== Iron-sulfur protein (BP2804) in Bordetella pertussis ==

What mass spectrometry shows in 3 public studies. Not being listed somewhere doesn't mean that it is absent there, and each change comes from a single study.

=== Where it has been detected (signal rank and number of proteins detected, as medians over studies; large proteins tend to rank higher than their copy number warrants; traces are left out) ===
- cultured cells  #1000 of 1900 (2 studies, 690 to 1400)

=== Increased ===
- iron-depleted vs iron-replete medium, hfq mutant — Bordetella pertussis Tohama I cultured in Steiner-Scholte medium — 5.8× (n=4)
- 50 mM MgSO4 modulating conditions vs non-modulating conditions, in wild type — Bordetella pertussis Tohama I cells grown in Stainer-Scholte medium — 1.8× (n=5)

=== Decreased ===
- hfq deletion vs wild type, both in iron-replete medium — Bordetella pertussis Tohama I cultured in Steiner-Scholte medium — 4.9× (n=4)